## zgc:112425 – Cold-inducible RNA-binding protein a, Danio rerio

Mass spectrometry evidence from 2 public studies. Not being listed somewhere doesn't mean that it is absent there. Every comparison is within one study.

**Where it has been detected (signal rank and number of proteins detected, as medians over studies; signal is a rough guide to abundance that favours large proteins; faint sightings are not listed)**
• larva; #180 of 1300 (1 study)
• atrium; #430 of 5300 (1 study)
• ventricle; #460 of 5000 (1 study)